## Probable glutathione S-transferase GSTU1 (GSTU1) in Oryza sativa [Q10CE7]

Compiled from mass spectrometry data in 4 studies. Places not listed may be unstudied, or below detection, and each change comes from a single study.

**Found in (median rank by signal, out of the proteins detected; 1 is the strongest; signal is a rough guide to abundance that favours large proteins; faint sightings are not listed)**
cultured cells — #730 of 1900 (1 study)
leaf — #4300 of 7800 (3 studies, 2700 to 5200)

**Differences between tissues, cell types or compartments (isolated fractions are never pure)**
Oryza sativa | seed vs leaf | 2.5-fold lower (n=3)